# ybxB (Uncharacterized protein YbxB) in Bacillus subtilis [P37872]

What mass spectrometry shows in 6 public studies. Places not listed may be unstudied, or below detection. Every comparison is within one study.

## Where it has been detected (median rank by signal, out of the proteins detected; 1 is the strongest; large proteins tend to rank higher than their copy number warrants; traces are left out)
* spores and germinating cells | #770 of 1500 (1 study)
* cultured cells | #870 of 1700 (4 studies, 620 to 1100)
* pellicle biofilm | #1100 of 2500 (1 study)

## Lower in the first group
* 3% ethanol (60 min) vs untreated, in stressosome deletion strain — Bacillus subtilis PY79 cells with clean deletion of rsbRA-rsbS and all other stressosome components — 1.6-fold (n=3)
* 3% ethanol (60 min) vs untreated, in rsbRA/rsbS stop-codon strain — Bacillus subtilis PY79 cells with stop codons in rsbRA and rsbS and deletion of other stressosome components — 1.9-fold (n=3)